# Teashirt homolog 2 (TSHZ2), Homo sapiens

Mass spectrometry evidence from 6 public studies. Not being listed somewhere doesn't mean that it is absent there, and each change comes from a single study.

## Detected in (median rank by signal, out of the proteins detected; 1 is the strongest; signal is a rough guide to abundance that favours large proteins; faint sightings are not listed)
iPSC-derived retinal pigment epithelium	no. 5100 of 7600 (1 study)
D283 Med cells	no. 5900 of 9600 (1 study)

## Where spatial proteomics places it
nucleus	NCI-H2009 cells

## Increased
early-stage non-small cell lung cancer tumours | squamous cell carcinoma vs adenocarcinoma | 1.5-fold (n=32)

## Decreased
human A375 melanoma cells | gemcitabine (20 nM, 24 h) vs untreated | 2.4-fold (n=3)
human A375 melanoma cells | vemurafenib (24 h) vs untreated | 3.1-fold (n=3)
human induced pluripotent stem cell-derived retinal pigment epithelium monolayers | 12 h after enzymatic dissociation vs undissociated monolayer | 1.9-fold (n=3)
human induced pluripotent stem cell-derived retinal pigment epithelium monolayers | 48 h after enzymatic dissociation vs undissociated monolayer | 1.5-fold (n=3)